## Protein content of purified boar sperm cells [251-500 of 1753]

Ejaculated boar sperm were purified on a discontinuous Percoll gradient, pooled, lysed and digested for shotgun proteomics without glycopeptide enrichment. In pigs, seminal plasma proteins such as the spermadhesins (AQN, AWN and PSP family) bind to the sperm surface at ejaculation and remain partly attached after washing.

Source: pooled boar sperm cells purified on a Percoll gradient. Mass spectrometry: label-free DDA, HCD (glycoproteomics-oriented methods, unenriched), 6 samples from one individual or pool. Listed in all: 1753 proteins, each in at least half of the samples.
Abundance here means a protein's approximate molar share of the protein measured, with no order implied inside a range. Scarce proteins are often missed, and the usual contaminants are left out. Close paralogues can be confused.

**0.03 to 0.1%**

| symbol | protein name |
| --- | --- |
| A0A286ZRQ7 | Uncharacterized protein |
| A0A287BL72 | Beta-defensin |
| A0A5G2QJQ4 | Uncharacterized protein |
| ACTL9 | Actin like 9 |
| AGA | N(4)-(Beta-N-acetylglucosaminyl)-L-asparaginase |
| ATP5PB | ATP synthase subunit b |
| AZU1 | Azurocidin |
| C19orf71 | Uncharacterized protein |
| CLU | Clusterin |
| EFHC1 | EF-hand domain containing 1 |
| FAM205C | SPATA31 domain-containing protein |
| FAM71E2 | DUF3699 domain-containing protein |
| FTH1 | Ferritin |
| GAPDH | Glyceraldehyde-3-phosphate dehydrogenase |
| GLO1 | Lactoylglutathione lyase |
| GOT2 | Aspartate aminotransferase, mitochondrial |
| HSD17B10 | Hydroxysteroid 17-beta dehydrogenase 10 |
| LOC100520991 | Histone H2A |
| LOC100625662 | Uncharacterized protein |
| LOC110255209 | LRRC37AB_C domain-containing protein |
| LOC110257049 | Uncharacterized protein |
| MAOA | Amine oxidase |
| MDH1 | Malate dehydrogenase |
| MICOS13 | MICOS complex subunit MIC13 |
| MT-ND1 | NADH-ubiquinone oxidoreductase chain 1 |
| NDUFA10 | NADH dehydrogenase [ubiquinone] 1 alpha subcomplex subunit 10, mitochondrial |
| NDUFB6 | Complex I-B17 |
| NDUFS5 | Complex I-15 kDa |
| NDUFV1 | NADH dehydrogenase [ubiquinone] flavoprotein 1, mitochondrial |
| P51525 | Prophenin-2 |
| PRDX6 | Peroxiredoxin-6 |
| PRM2 | Protamine-2 |
| PSMA5 | Proteasome subunit alpha type-5 |
| PSMA8 | Proteasome subunit alpha type |
| PSMB6 | Proteasome subunit beta |
| S100A8 | Protein S100 |
| SOD2 | Superoxide dismutase |
| SPACA9 | Sperm acrosome associated 9 |
| SPAG6 | Sperm associated antigen 6 |
| SPATA3 | Spermatogenesis associated 3 |
| SPATA31D1 | Uncharacterized protein |
| SQOR | Sulfide:quinone oxidoreductase, mitochondrial |
| TMEM89 | Transmembrane protein 89 |
| TOMM34 | Mitochondrial import receptor subunit TOM34 |
| TXNDC8 | Thioredoxin domain-containing protein |

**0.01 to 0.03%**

| symbol | protein |
| --- | --- |
| A0A287AKL9 | WAP four-disulfide core domain protein 15B |
| A0A5G2QDR5 | C2H2-type domain-containing protein |
| A0A5G2QG23 | Uncharacterized protein |
| A0A5G2QNW8 | Uncharacterized protein |
| A0A5G2RAX9 | Uncharacterized protein |
| ACADM | Medium-chain specific acyl-CoA dehydrogenase, mitochondrial |
| ACAT1 | Acetyl-CoA acetyltransferase 1 |
| ACSL6 | Acyl-CoA synthetase long chain family member 6 |
| ACTRT1 | Uncharacterized protein |
| ADAM3A | ADAM metallopeptidase domain 3A (cyritestin 1) |
| ALDH2 | Aldehyde dehydrogenase, mitochondrial |
| ALDH9A1 | 4-trimethylaminobutyraldehyde dehydrogenase |
| ANXA1 | Annexin |
| APOO | MICOS complex subunit |
| AQP7 | Aquaporin 7 |
| ARF6 | ADP-ribosylation factor 6 |
| ATP1B3 | Sodium/potassium-transporting ATPase subunit beta |
| ATP6AP1 | ATPase H+ transporting accessory protein 1 |
| ATP6V1A | V-type proton ATPase catalytic subunit A |
| ATP6V1E2 | ATPase H+ transporting V1 subunit E2 |
| BHMT | Betaine--homocysteine S-methyltransferase |
| BLVRB | Biliverdin reductase B |
| C1orf185 | Chromosome 1 open reading frame 185 |
| C4H1orf194 | Chromosome 4 C1orf194 homolog |
| CA2 | Carbonic anhydrase |
| CAND1 | Cullin associated and neddylation dissociated 1 |
| CCDC105 | Coiled-coil domain containing 105 |
| CCT4 | T-complex protein 1 subunit delta |
| CCT6B | Chaperonin containing TCP1 subunit 6B |
| CD47 | Integrin-associated protein |
| CD9 | Tetraspanin |
| CETN1 | Centrin 1 |
| CFAP45 | Cilia- and flagella-associated protein 45 |
| CFAP77 | Cilia and flagella associated protein 77 |
| CHCHD3 | MICOS complex subunit MIC19 isoform 2 |
| CHDH | Choline dehydrogenase |
| CISD1 | ZnF_CDGSH domain-containing protein |
| COX7A2 | Uncharacterized protein |
| CPVL | Carboxypeptidase vitellogenic like |
| CSNK1A1 | Casein kinase I isoform alpha |
| CT83 | Uncharacterized protein |
| CTSC | Cathepsin C |
| CUTA | CutA divalent cation tolerance homolog |
| CYB5B | Cytochrome b5 type B |
| CYB5R1 | Cytochrome-b5 reductase |
| CYC1 | Cytochrome c1 |
| DEFB1 | Beta-defensin 1 |
| DEFB136 | Defensin beta 136 |
| DLD | Dihydrolipoyl dehydrogenase |
| DNAH17 | Dynein axonemal heavy chain 17 |
| DNAJB13 | DnaJ homolog subfamily B member 13 |
| DNAL1 | Dynein axonemal light chain 1 |
| DNALI1 | Dynein axonemal light intermediate chain 1 |
| DPY19L2 | Dpy-19 like 2 |
| DYNLT1 | Dynein light chain Tctex-type 1 |
| DYNLT2 | T-complex-associated-testis-expressed 3 |
| E3 | Epididymal secretory protein E3 |
| EEF1A1 | Elongation factor 1-alpha |
| EFCAB1 | EF-hand calcium binding domain 1 |
| EFCAB3 | EF-hand calcium binding domain 3 |
| EFHC2 | EF-hand domain containing 2 |
| ENKUR | Enkurin |
| ETFDH | Electron transfer flavoprotein-ubiquinone oxidoreductase |
| F1RJL7 | Disintegrin and metalloproteinase domain-containing protein 1a-like |
| F1RZL6 | Disintegrin and metalloproteinase domain-containing protein 5-like |
| F1SJU0 | EF-hand domain-containing protein |
| F1SNW5 | Peptidase S1 domain-containing protein |
| FABP3 | Fatty acid-binding protein, heart |
| FAM136A | Protein FAM136A |
| FAM166C | Family with sequence similarity 166 member C |
| FCGBP | Uncharacterized protein |
| FTL | Ferritin |
| GDI2 | Rab GDP dissociation inhibitor |
| GLB1L | Galactosidase beta 1 like |
| GOT1 | Aspartate aminotransferase, cytoplasmic |
| GPC2 | Glypican 2 |
| GPD2 | Glycerol-3-phosphate dehydrogenase |
| GPI | Glucose-6-phosphate isomerase |
| GPX5 | Epididymal secretory glutathione peroxidase |
| GSTZ1 | Maleylacetoacetate isomerase |
| H1-7 | Uncharacterized protein |
| HADH | Hydroxyacyl-coenzyme A dehydrogenase, mitochondrial |
| HEXB | Beta-hexosaminidase |
| HIBADH | 3-hydroxyisobutyrate dehydrogenase, mitochondrial |
| HINT1 | Histidine triad nucleotide binding protein 1 |
| HIP1 | Huntingtin interacting protein 1 |
| HSPA9 | 75 kDa glucose-regulated protein |
| IDH1 | Isocitrate dehydrogenase |
| IDH3B | Isocitrate dehydrogenase |
| IGBP1 | Uncharacterized protein |
| IMMT | MICOS complex subunit MIC60 |
| IQCF5 | Uncharacterized protein |
| ISYNA1 | Inositol-3-phosphate synthase 1 |
| IZUMO1 | Izumo sperm-egg fusion 1 |
| IZUMO2 | IZUMO family member 2 |
| LCN5 | Lipocln_cytosolic_FA-bd_dom domain-containing protein |
| LETM1 | Leucine zipper-EF-hand-containing transmembrane protein 1 |
| LOC100049687 | A disintegrin and metallopeptidase domain 3-like |
| LOC100152878 | Histone H2B |
| LOC100157711 | Sodium/potassium-transporting ATPase subunit alpha |
| LOC100516119 | Cystatin domain-containing protein |
| LOC100522130 | Fumarylacetoacetate hydrolase domain-containing protein 2 |
| LOC100524873 | Cytochrome b-c1 complex subunit 6 |
| LOC100525589 | Disintegrin and metalloproteinase domain-containing protein 20-like |
| LOC100626120 | Ig-like domain-containing protein |
| LOC110258345 | Uncharacterized protein |
| LOC110261265 | NTR domain-containing protein |
| LONP1 | Lon protease homolog, mitochondrial |
| LRRC34 | Leucine rich repeat containing 34 |
| MAN2C1 | Alpha-mannosidase |
| MMEL1 | Membrane metalloendopeptidase like 1 |
| MMP7 | Matrix metallopeptidase 7 |
| MPC1L | Mitochondrial pyruvate carrier |
| MRPS36 | Mitochondrial ribosomal protein S36 |
| MS4A14 | Membrane spanning 4-domains A14 |
| NAGA | Alpha-galactosidase |
| NAXD | ATP-dependent (S)-NAD(P)H-hydrate dehydratase |
| NDUFA12 | NADH dehydrogenase [ubiquinone] 1 alpha subcomplex subunit 12 |
| NDUFA13 | NADH dehydrogenase [ubiquinone] 1 alpha subcomplex subunit 13 |
| NDUFA5 | Complex I subunit B13 |
| NDUFA6 | Complex I-B14 |
| NDUFA8 | Complex I-19kD |
| NDUFA9 | NADH:ubiquinone oxidoreductase subunit A9 |
| NDUFB10 | Complex I-PDSW |
| NDUFB11 | Complex I-ESSS |
| NDUFB4 | Complex I-B15 |
| NDUFB5 | Complex I-SGDH |
| NDUFB8 | NADH dehydrogenase [ubiquinone] 1 beta subcomplex subunit 8, mitochondrial |
| NDUFS2 | Complex I-49kD |
| NDUFS3 | Complex I-30kD |
| NDUFS4 | NADH dehydrogenase [ubiquinone] iron-sulfur protein 4, mitochondrial |
| NDUFS6 | NADH dehydrogenase [ubiquinone] iron-sulfur protein 6, mitochondrial |
| NFS1 | Cysteine desulfurase, mitochondrial |
| NME2 | Nucleoside diphosphate kinase B |
| NME5 | NME/NM23 family member 5 |
| NME7 | Nucleoside diphosphate kinase 7 |
| NME8 | NME/NM23 family member 8 |
| ODAD2 | Armadillo repeat containing 4 |
| ODAD4 | Tetratricopeptide repeat domain 25 |
| OGDH | Oxoglutarate dehydrogenase (succinyl-transferring) |
| PCMT1 | Protein-L-isoaspartate(D-aspartate) O-methyltransferase |
| PDCD5 | Programmed cell death 5 |
| PDHX | Dihydrolipoamide acetyltransferase component of pyruvate dehydrogenase complex |
| PFN1 | Profilin |
| PGAM1 | Phosphoglycerate mutase |
| PGK1 | Phosphoglycerate kinase |
| PHB2 | Prohibitin |
| PHPT1 | 14 kDa phosphohistidine phosphatase |
| PPIA | Peptidyl-prolyl cis-trans isomerase A |
| PPIB | Peptidyl-prolyl cis-trans isomerase |
| PRCP | Prolylcarboxypeptidase |
| PRORP | Proteasome subunit alpha type |
| PROS1 | Vitamin K-dependent protein S |
| PSMA1 | Proteasome subunit alpha type |
| PSMA2 | Proteasome subunit alpha type |
| PSMA3 | Proteasome subunit alpha type |
| PSMA4 | Proteasome subunit alpha type |
| PSMB1 | Proteasome subunit beta |
| PSMB2 | Proteasome subunit beta |
| PSMB3 | Proteasome subunit beta |
| PSMB4 | Proteasome subunit beta |
| PSMB7 | Proteasome subunit beta type-7 |
| PTCHD3 | SSD domain-containing protein |
| PTGES3 | Prostaglandin E synthase 3 |
| PTRH2 | Aminoacyl-tRNA hydrolase |
| RAB11B | Uncharacterized protein |
| RAB14 | Ras-related protein Rab-14 |
| RAB7A | RAB7A, member RAS oncogene family |
| RAN | GTP-binding nuclear protein Ran |
| RANGRF | RAN guanine nucleotide release factor |
| ROPN1L | Rhophilin associated tail protein 1 like |
| RSPH1 | Radial spoke head component 1 |
| RSPH6A | Radial spoke head 6 homolog A |
| SAXO1 | Stabilizer of axonemal microtubules 1 |
| SDCBP | Syndecan binding protein |
| SDHA | Succinate dehydrogenase [ubiquinone] flavoprotein subunit, mitochondrial |
| SEPTIN3 | Septin 3 |
| SH3GLB1 | Endophilin-B1 |
| SLC25A1 | Solute carrier family 25 member 1 |
| SLFNL1 | Schlafen like 1 |
| SOD3 | Superoxide dismutase |
| SPATA19 | Spermatogenesis associated 19 |
| SPATA6 | Spermatogenesis associated 6 |
| SSBP1 | Single-stranded DNA-binding protein |
| SSNA1 | Uncharacterized protein |
| ST13 | STI1 domain-containing protein |
| ST6GALNAC2 | ST6 N-acetylgalactosaminide alpha-2,6-sialyltransferase 2 |
| SUCLG1 | Succinate--CoA ligase |
| SUN5 | Sad1 and UNC84 domain containing 5 |
| SYNGR4 | Synaptogyrin |
| TCP11 | T-complex 11 |
| TEKT1 | Tektin |
| TEPP | Testis, prostate and placenta expressed |
| TEX37 | Testis expressed 37 |
| TEX43 | Testis expressed 43 |
| THBS1 | Thrombospondin 1 |
| THEG | Theg spermatid protein |
| TMEM202 | Uncharacterized protein |
| TMEM268 | V-type proton ATPase subunit G |
| TSSK1B | Testis specific serine kinase 1B |
| TSSK2 | Testis-specific serine kinase 2 |
| TSSK6 | Testis-specific serine kinase 6 |
| TSTD1 | Thiosulfate sulfurtransferase like domain containing 1 |
| UQCRFS1 | Rieske domain-containing protein |
| VRK3 | VRK serine/threonine kinase 3 |